# Protein content of human MIA PaCa-2 pancreatic cancer cells (rows 1–278 of 6129)

MIA PaCa-2 is a poorly differentiated, KRAS-mutant human pancreatic carcinoma cell line. Whole-cell lysates were pooled from cultures treated with DMSO or with SCH772984, a selective inhibitor of ERK1 and ERK2, for 1 h or 24 h, giving an overview of the line's protein make-up.

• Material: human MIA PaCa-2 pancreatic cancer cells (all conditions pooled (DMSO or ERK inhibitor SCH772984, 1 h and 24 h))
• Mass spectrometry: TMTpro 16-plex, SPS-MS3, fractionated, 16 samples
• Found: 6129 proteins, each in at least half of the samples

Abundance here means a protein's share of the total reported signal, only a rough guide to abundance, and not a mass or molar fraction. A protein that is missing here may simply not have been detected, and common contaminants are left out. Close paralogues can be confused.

ACTB (Actin, cytoplasmic 1): 28000 ppm; GAPDH (Glyceraldehyde-3-phosphate dehydrogenase): 20000 ppm; EEF1A1/EEF1A1P5 (Elongation factor 1-alpha 1): 15000 ppm; ENO1 (Alpha-enolase): 11000 ppm; KRT8 (Keratin, type II cytoskeletal 8): 9900 ppm; VIM (Vimentin): 9300 ppm; HSPD1 (60 kDa heat shock protein, mitochondrial): 9200 ppm; TUBA1C (Tubulin alpha-1C chain): 7700 ppm; HSP90AB1 (Heat shock protein HSP 90-beta): 7500 ppm; H2BC21/H2BC3/H2BC17/… (Histone H2B type 2-E): 7500 ppm; TPI1 (Triosephosphate isomerase): 6900 ppm; TUBB4B (Tubulin beta-4B chain): 6800 ppm; PFN1 (Profilin-1): 6700 ppm; ALDOA (Fructose-bisphosphate aldolase A): 6500 ppm.
NCL (Nucleolin): 6300 ppm; AHNAK (Neuroblast differentiation-associated protein AHNAK): 6200 ppm; EEF2 (Elongation factor 2): 6100 ppm; NPM1 (Nucleophosmin): 5700 ppm; PGK1 (Phosphoglycerate kinase 1): 5500 ppm; PKM (Pyruvate kinase PKM): 5500 ppm; HSP90AA1 (Heat shock protein HSP 90-alpha): 5100 ppm; ANXA1 (Annexin A1): 4900 ppm; HSPA8 (Heat shock cognate 71 kDa protein): 4600 ppm; H2AX/H2AC1 (Histone H2AX): 4200 ppm; FLNB (Filamin-B): 3800 ppm; KRT18 (Keratin, type I cytoskeletal 18): 3800 ppm; MYH9 (Myosin-9): 3700 ppm; HSPA5 (Endoplasmic reticulum chaperone BiP): 3700 ppm.
H2AC14/H2AC12/H2AJ/… (Histone H2A type 1-J): 3600 ppm; PRKDC (DNA-dependent protein kinase catalytic subunit): 3300 ppm; SLC25A6 (ADP/ATP translocase 3): 3000 ppm; DYNC1H1 (Cytoplasmic dynein 1 heavy chain 1): 3000 ppm; TUBB (Tubulin beta chain): 3000 ppm; PRDX1 (Peroxiredoxin-1): 2900 ppm; HSPA9 (Stress-70 protein, mitochondrial): 2900 ppm; CFL1 (Cofilin-1): 2800 ppm; MDH2 (Malate dehydrogenase, mitochondrial): 2700 ppm; UBA1 (Ubiquitin-like modifier-activating enzyme 1): 2600 ppm; ALDH1A1 (Aldehyde dehydrogenase 1A1): 2600 ppm; LDHA (L-lactate dehydrogenase A chain): 2500 ppm; YWHAZ (14-3-3 protein zeta/delta): 2500 ppm; FASN (Fatty acid synthase): 2500 ppm.
YWHAE (14-3-3 protein epsilon): 2400 ppm; S100A6 (Protein S100-A6): 2400 ppm; MT2A (Metallothionein-2): 2400 ppm; HNRNPU (Heterogeneous nuclear ribonucleoprotein U): 2300 ppm; PGAM1 (Phosphoglycerate mutase 1): 2300 ppm; CLTC (Clathrin heavy chain 1): 2300 ppm; LMNA (Prelamin-A/C): 2300 ppm; PPIA (Peptidyl-prolyl cis-trans isomerase A): 2200 ppm; HSPA4 (Heat shock 70 kDa protein 4): 2200 ppm; PYGB (Glycogen phosphorylase, brain form): 2100 ppm; RPLP1 (Large ribosomal subunit protein P1): 2100 ppm; NME2 (Nucleoside diphosphate kinase B): 2000 ppm; VCL (Vinculin): 2000 ppm; WARS1 (Tryptophan--tRNA ligase, cytoplasmic): 1900 ppm.
RPL18 (Large ribosomal subunit protein eL18): 1900 ppm; ATP5F1A (ATP synthase F(1) complex subunit alpha, mitochondrial): 1800 ppm; TAGLN2 (Transgelin-2): 1800 ppm; XRCC6 (X-ray repair cross-complementing protein 6): 1800 ppm; HNRNPH1 (Heterogeneous nuclear ribonucleoprotein H): 1800 ppm; HSPA1B/HSPA1A (Heat shock 70 kDa protein 1B): 1800 ppm; HNRNPA2B1 (Heterogeneous nuclear ribonucleoproteins A2/B1): 1700 ppm; PDIA3 (Protein disulfide-isomerase A3): 1700 ppm; MATR3 (Matrin-3): 1700 ppm; HMGB1 (High mobility group protein B1): 1700 ppm; RPS27A (Ubiquitin-ribosomal protein eS31 fusion protein): 1700 ppm; HNRNPC (Heterogeneous nuclear ribonucleoproteins C1/C2): 1700 ppm; CCT6A (T-complex protein 1 subunit zeta): 1600 ppm; HNRNPM (Heterogeneous nuclear ribonucleoprotein M): 1600 ppm.
ACLY (ATP-citrate synthase): 1600 ppm; H3C1/H3C15/H3-4 (Histone H3.1): 1600 ppm; SOD1 (Superoxide dismutase [Cu-Zn]): 1600 ppm; KTN1 (Kinectin): 1500 ppm; TPT1 (Translationally-controlled tumor protein): 1500 ppm; STIP1 (Stress-induced-phosphoprotein 1): 1500 ppm; ATP5F1B (ATP synthase F(1) complex subunit beta, mitochondrial): 1500 ppm; MYL6 (Myosin light polypeptide 6): 1500 ppm; MTHFD1 (C-1-tetrahydrofolate synthase, cytoplasmic): 1500 ppm; HSPB1 (Heat shock protein beta-1): 1500 ppm; CCT3 (T-complex protein 1 subunit gamma): 1500 ppm; GPI (Glucose-6-phosphate isomerase): 1500 ppm; H2BC4/H2BC14/H2BC15/… (Histone H2B type 1-C/E/F/G/I): 1400 ppm; EEF1B2 (Elongation factor 1-beta): 1400 ppm.
H4C1 (Histone H4): 1400 ppm; HADHA (Trifunctional enzyme subunit alpha, mitochondrial): 1400 ppm; RPL4 (Large ribosomal subunit protein uL4): 1400 ppm; RPS2 (Small ribosomal subunit protein uS5): 1400 ppm; EIF4A1 (Eukaryotic initiation factor 4A-I): 1400 ppm; DDX21 (Nucleolar RNA helicase 2): 1400 ppm; HNRNPK (Heterogeneous nuclear ribonucleoprotein K): 1300 ppm; CLIC1 (Chloride intracellular channel protein 1): 1300 ppm; DHX9 (ATP-dependent RNA helicase A): 1300 ppm; SERBP1 (SERPINE1 mRNA-binding protein 1): 1300 ppm; TRIM28 (Transcription intermediary factor 1-beta): 1300 ppm; CAP1 (Adenylyl cyclase-associated protein 1): 1300 ppm; ATIC (Bifunctional purine biosynthesis protein ATIC): 1300 ppm; HSP90B1 (Endoplasmin): 1300 ppm.
PPP2R1A (Serine/threonine-protein phosphatase 2A 65 kDa regulatory subunit A alpha isoform): 1300 ppm; CCT8 (T-complex protein 1 subunit theta): 1300 ppm; GOT2 (Aspartate aminotransferase, mitochondrial): 1300 ppm; PRDX6 (Peroxiredoxin-6): 1300 ppm; RPL3 (Large ribosomal subunit protein uL3): 1300 ppm; VDAC1 (Non-selective voltage-gated ion channel VDAC1): 1300 ppm; KPNB1 (Importin subunit beta-1): 1300 ppm; TKT (Transketolase): 1200 ppm; HDLBP (Vigilin): 1200 ppm; VCP (Transitional endoplasmic reticulum ATPase): 1200 ppm; CCT2 (T-complex protein 1 subunit beta): 1200 ppm; HSPH1 (Heat shock protein 105 kDa): 1200 ppm; NONO (Non-POU domain-containing octamer-binding protein): 1200 ppm; S100A4 (Protein S100-A4): 1200 ppm.
LRPPRC (Leucine-rich PPR motif-containing protein, mitochondrial): 1200 ppm; MYH10 (Myosin-10): 1200 ppm; MSN (Moesin): 1200 ppm; PPIB (Peptidyl-prolyl cis-trans isomerase B): 1200 ppm; FKBP4 (Peptidyl-prolyl cis-trans isomerase FKBP4): 1200 ppm; CCT4 (T-complex protein 1 subunit delta): 1200 ppm; EIF4G1 (Eukaryotic translation initiation factor 4 gamma 1): 1200 ppm; PRPF8 (Pre-mRNA-processing-splicing factor 8): 1200 ppm; DST (Dystonin): 1200 ppm; PARP1 (Poly [ADP-ribose] polymerase 1): 1200 ppm; EPRS1 (Bifunctional glutamate/proline--tRNA ligase): 1200 ppm; RBMX (RNA-binding motif protein, X chromosome): 1200 ppm; TUFM (Elongation factor Tu, mitochondrial): 1200 ppm; P4HB (Protein disulfide-isomerase): 1200 ppm.
SPTAN1 (Spectrin alpha chain, non-erythrocytic 1): 1200 ppm; RPS9 (Small ribosomal subunit protein uS4): 1200 ppm; IQGAP1 (Ras GTPase-activating-like protein IQGAP1): 1200 ppm; TLN1 (Talin-1): 1200 ppm; SNRNP200 (U5 small nuclear ribonucleoprotein 200 kDa helicase): 1100 ppm; SYNCRIP (Heterogeneous nuclear ribonucleoprotein Q): 1100 ppm; GART (Trifunctional purine biosynthetic protein adenosine-3): 1100 ppm; PCNA (Proliferating cell nuclear antigen): 1100 ppm; RPLP0/RPLP0P6 (Large ribosomal subunit protein uL10): 1100 ppm; CANX (Calnexin): 1100 ppm; RACK1 (Small ribosomal subunit protein RACK1): 1100 ppm; GCN1 (Stalled ribosome sensor GCN1): 1100 ppm; PCBP2 (Poly(rC)-binding protein 2): 1100 ppm; PSMC3 (26S proteasome regulatory subunit 6A): 1100 ppm.
CCT5 (T-complex protein 1 subunit epsilon): 1100 ppm; ILF3 (Interleukin enhancer-binding factor 3): 1100 ppm; RARS1 (Arginine--tRNA ligase, cytoplasmic): 1100 ppm; RPS4X (Small ribosomal subunit protein eS4, X isoform): 1100 ppm; LMNB1 (Lamin-B1): 1100 ppm; RPLP2 (Large ribosomal subunit protein P2): 1100 ppm; AARS1 (Alanine--tRNA ligase, cytoplasmic): 1000 ppm; EIF3A (Eukaryotic translation initiation factor 3 subunit A): 1000 ppm; AHCY (Adenosylhomocysteinase): 1000 ppm; RPS3A (Small ribosomal subunit protein eS1): 1000 ppm; HMGA1 (High mobility group protein HMG-I/HMG-Y): 1000 ppm; U2AF2 (Splicing factor U2AF 65 kDa subunit): 1000 ppm; HNRNPAB (Heterogeneous nuclear ribonucleoprotein A/B): 1000 ppm; EEF1G (Elongation factor 1-gamma): 1000 ppm.
SSB (Lupus La protein): 990 ppm; XRCC5 (X-ray repair cross-complementing protein 5): 980 ppm; CAND1 (Cullin-associated NEDD8-dissociated protein 1): 970 ppm; RPS3 (Small ribosomal subunit protein uS3): 970 ppm; RUVBL1 (RuvB-like 1): 960 ppm; RUVBL2 (RuvB-like 2): 950 ppm; ACAT1 (Acetyl-CoA acetyltransferase, mitochondrial): 950 ppm; SFPQ (Splicing factor, proline- and glutamine-rich): 930 ppm; GDI2 (Rab GDP dissociation inhibitor beta): 920 ppm; CAD (Multifunctional protein CAD): 920 ppm; G3BP1 (Ras GTPase-activating protein-binding protein 1): 920 ppm; YBX1 (Y-box-binding protein 1): 910 ppm; PDIA4 (Protein disulfide-isomerase A4): 910 ppm; MAP4 (Microtubule-associated protein 4): 900 ppm.
PRDX3 (Thioredoxin-dependent peroxide reductase, mitochondrial): 900 ppm; SERPINH1 (Serpin H1): 900 ppm; RPS10 (Small ribosomal subunit protein eS10): 900 ppm; LGALS1 (Galectin-1): 880 ppm; CSE1L (Exportin-2): 880 ppm; SET (Protein SET): 880 ppm; RPS24 (Small ribosomal subunit protein eS24): 870 ppm; NAP1L1 (Nucleosome assembly protein 1-like 1): 870 ppm; MYOF (Myoferlin): 870 ppm; SPTBN1 (Spectrin beta chain, non-erythrocytic 1): 870 ppm; PRDX2 (Peroxiredoxin-2): 870 ppm; TCP1 (T-complex protein 1 subunit alpha): 860 ppm; VPS35 (Vacuolar protein sorting-associated protein 35): 850 ppm; PCBP1 (Poly(rC)-binding protein 1): 850 ppm.
RPS5 (Small ribosomal subunit protein uS7): 850 ppm; EZR (Ezrin): 850 ppm; NPEPPS (Puromycin-sensitive aminopeptidase): 850 ppm; CBR1 (Carbonyl reductase [NADPH] 1): 840 ppm; YWHAQ (14-3-3 protein theta): 840 ppm; AIFM1 (Apoptosis-inducing factor 1, mitochondrial): 840 ppm; PEBP1 (Phosphatidylethanolamine-binding protein 1): 840 ppm; HNRNPA1/HNRNPA1L3 (Heterogeneous nuclear ribonucleoprotein A1): 840 ppm; PTGES3 (Prostaglandin E synthase 3): 840 ppm; GARS1 (Glycine--tRNA ligase): 830 ppm; GSTP1 (Glutathione S-transferase P): 830 ppm; HNRNPA0 (Heterogeneous nuclear ribonucleoprotein A0): 820 ppm; KHSRP (Far upstream element-binding protein 2): 820 ppm; HNRNPL (Heterogeneous nuclear ribonucleoprotein L): 810 ppm.
TXNDC5 (Thioredoxin domain-containing protein 5): 810 ppm; CCT7 (T-complex protein 1 subunit eta): 810 ppm; HNRNPR (Heterogeneous nuclear ribonucleoprotein R): 810 ppm; RANBP2 (E3 SUMO-protein ligase RanBP2): 800 ppm; HNRNPD (Heterogeneous nuclear ribonucleoprotein D0): 800 ppm; FH (Fumarate hydratase, mitochondrial): 790 ppm; RPL8 (Large ribosomal subunit protein uL2): 790 ppm; RPL13A (Large ribosomal subunit protein uL13): 790 ppm; RPL5 (Large ribosomal subunit protein uL18): 780 ppm; ALDH7A1 (Alpha-aminoadipic semialdehyde dehydrogenase): 780 ppm; IARS1 (Isoleucine--tRNA ligase, cytoplasmic): 780 ppm; ILF2 (Interleukin enhancer-binding factor 2): 780 ppm; ACTR3 (Actin-related protein 3): 780 ppm; TCOF1 (Treacle protein): 770 ppm.
IMPDH2 (Inosine-5'-monophosphate dehydrogenase 2): 770 ppm; CACYBP (Calcyclin-binding protein): 760 ppm; GMPS (GMP synthase [glutamine-hydrolyzing]): 760 ppm; MYBBP1A (Myb-binding protein 1A): 750 ppm; EFTUD2 (116 kDa U5 small nuclear ribonucleoprotein component): 750 ppm; TPR (Nucleoprotein TPR): 750 ppm; OLA1 (Obg-like ATPase 1): 750 ppm; RPL7A (Large ribosomal subunit protein eL8): 750 ppm; DDT/DDTL (D-dopachrome decarboxylase): 740 ppm; ACO2 (Aconitate hydratase, mitochondrial): 740 ppm; RPL18A (Large ribosomal subunit protein eL20): 740 ppm; PGD (6-phosphogluconate dehydrogenase, decarboxylating): 740 ppm; PSMD2 (26S proteasome non-ATPase regulatory subunit 2): 730 ppm; DDX5 (Probable ATP-dependent RNA helicase DDX5): 730 ppm.
CAPN2 (Calpain-2 catalytic subunit): 720 ppm; MCM3 (DNA replication licensing factor MCM3): 720 ppm; XPO1 (Exportin-1): 720 ppm; RTN4 (Reticulon-4): 720 ppm; PSMD11 (26S proteasome non-ATPase regulatory subunit 11): 710 ppm; RPS8 (Small ribosomal subunit protein eS8): 710 ppm; NAXE (NAD(P)H-hydrate epimerase): 710 ppm; TBCD (Tubulin-specific chaperone D): 710 ppm; CKAP5 (Cytoskeleton-associated protein 5): 700 ppm; RRBP1 (Ribosome-binding protein 1): 700 ppm; HSPE1 (10 kDa heat shock protein, mitochondrial): 690 ppm; RPS20 (Small ribosomal subunit protein uS10): 690 ppm; RAB1B (Ras-related protein Rab-1B): 690 ppm; CALB2 (Calretinin): 690 ppm.
PSAP (Prosaposin): 690 ppm; RPL19 (Large ribosomal subunit protein eL19): 680 ppm; TNPO1 (Transportin-1): 670 ppm; SF3B1 (Splicing factor 3B subunit 1): 670 ppm; EIF3C/EIF3CL (Eukaryotic translation initiation factor 3 subunit C): 670 ppm; ETFA (Electron transfer flavoprotein subunit alpha, mitochondrial): 670 ppm; PLIN3 (Perilipin-3): 670 ppm; SF3B3 (Splicing factor 3B subunit 3): 660 ppm; TPM4 (Tropomyosin alpha-4 chain): 660 ppm; PSMA7 (Proteasome subunit alpha type-7): 660 ppm; PTBP1 (Polypyrimidine tract-binding protein 1): 660 ppm; LONP1 (Lon protease homolog, mitochondrial): 660 ppm; AP2B1 (AP-2 complex subunit beta): 660 ppm; PRMT1 (Protein arginine N-methyltransferase 1): 650 ppm.
IPO5 (Importin-5): 650 ppm; FKBP10 (Peptidyl-prolyl cis-trans isomerase FKBP10): 650 ppm; DDX39B (Spliceosome RNA helicase DDX39B): 650 ppm; RPL10A (Large ribosomal subunit protein uL1): 650 ppm; SUPT16H (FACT complex subunit SPT16): 640 ppm; DDX3X/DDX3Y (ATP-dependent RNA helicase DDX3X): 640 ppm; GTF2I (General transcription factor II-I): 640 ppm; LARS1 (Leucine--tRNA ligase, cytoplasmic): 640 ppm; RPL31 (Large ribosomal subunit protein eL31): 640 ppm; SND1 (Staphylococcal nuclease domain-containing protein 1): 640 ppm; EIF5B (Eukaryotic translation initiation factor 5B): 630 ppm; KIF5B (Kinesin-1 heavy chain): 620 ppm; EIF3B (Eukaryotic translation initiation factor 3 subunit B): 620 ppm; ACADVL (Very long-chain specific acyl-CoA dehydrogenase, mitochondrial): 620 ppm.
SF3B2 (Splicing factor 3B subunit 2): 620 ppm; TPM2 (Tropomyosin beta chain): 620 ppm; RPL6 (Large ribosomal subunit protein eL6): 610 ppm; WDR1 (WD repeat-containing protein 1): 610 ppm; UBE2L3 (Ubiquitin-conjugating enzyme E2 L3): 610 ppm; NAMPT (Nicotinamide phosphoribosyltransferase): 610 ppm; TFRC (Transferrin receptor protein 1): 600 ppm; RPL29 (Large ribosomal subunit protein eL29): 600 ppm; SRSF1 (Serine/arginine-rich splicing factor 1): 590 ppm; NUP93 (Nuclear pore complex protein Nup93): 590 ppm; IPO7 (Importin-7): 590 ppm; DOCK11 (Dedicator of cytokinesis protein 11): 590 ppm.

Glycolytic enzymes, chaperones and vimentin dominate, while keratin 18 ranks lower than in more epithelial pancreatic lines. Aldehyde dehydrogenase 1A1 and metallothionein-2 are also among the abundant proteins.